== kefA (Mechanosensitive channel protein, intermediate (Smaller, MscS-like) conductance, K+ efflux) in Pseudomonas putida ==

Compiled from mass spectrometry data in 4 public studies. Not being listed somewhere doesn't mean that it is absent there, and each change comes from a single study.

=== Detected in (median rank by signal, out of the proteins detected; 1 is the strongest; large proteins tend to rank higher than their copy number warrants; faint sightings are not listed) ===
cultured cells | rank 1700 of 2600 (3 studies, 1400 to 2200)

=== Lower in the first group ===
CRISPRi PP_0751+PP_0814+PP_4189 vs control strain [Pseudomonas putida KT2440 CRISPRi strains engineered for isoprenol production]: 2.6x (n=3)
CRISPRi PP_0812+PP_0813+PP_0814 vs control strain [Pseudomonas putida KT2440 CRISPRi strains engineered for isoprenol production]: 2.3x (n=3)
CRISPRi PP_0814+PP_0815+PP_1506 vs control strain [Pseudomonas putida KT2440 CRISPRi strains engineered for isoprenol production]: 5.8x (n=3)